SERPINE1 mRNA binding protein 1 (serbp1a), Danio rerio

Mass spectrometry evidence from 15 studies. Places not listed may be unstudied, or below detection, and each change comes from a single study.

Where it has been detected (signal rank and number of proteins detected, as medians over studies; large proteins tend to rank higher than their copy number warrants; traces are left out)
- larval trunk | rank 79 of 5700 (1 study)
- larva | rank 100 of 1300 (1 study)
- endothelial cells | rank 290 of 2000 (1 study)
- liver | rank 360 of 3000 (2 studies, 330 to 390)
- PAC2 cells | rank 640 of 6400 (1 study)
- embryo | rank 360 of 1500 (3 studies, 150 to 560)
- atrium | rank 740 of 5300 (1 study)
- ventricle | rank 760 of 5000 (1 study)
- heart | rank 430 of 1200 (1 study)
- eye | rank 740 of 2700 (1 study)
- sperm | rank 1800 of 4700 (1 study)

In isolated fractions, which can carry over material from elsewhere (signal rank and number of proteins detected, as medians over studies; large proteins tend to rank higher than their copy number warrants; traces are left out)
- lens, cortex | rank 270 of 1600 (1 study)
- skeletal muscle, mitochondria | rank 280 of 1100 (1 study)
- lens, nucleus | rank 340 of 1500 (1 study)